## Lysosomal associated membrane protein 2 (LAMP2), Equus caballus

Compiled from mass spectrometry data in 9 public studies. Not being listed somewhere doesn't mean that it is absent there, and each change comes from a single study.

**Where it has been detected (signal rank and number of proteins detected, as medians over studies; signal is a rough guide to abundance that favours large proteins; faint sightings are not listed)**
- superficial digital flexor tendon  rank 170 of 4600 (1 study)
- blood serum  rank 37 of 110 (1 study)
- common digital extensor tendon  rank 230 of 3800 (1 study)
- deep digital flexor tendon  rank 290 of 3900 (1 study)
- endometrium  rank 380 of 2000 (1 study)
- yolk sac fluid  rank 390 of 660 (1 study)
- myofibroblasts  rank 890 of 3200 (1 study)
- articular cartilage  rank 1300 of 3000 (1 study)
- right atrium  rank 1700 of 3900 (2 studies, 1500 to 1900)
- left atrium  rank 1600 of 3100 (3 studies, 1600 to 1900)
- right ventricle  rank 2000 of 4600 (1 study)
- left ventricle  rank 1800 of 3600 (2 studies, 1800 to 1900)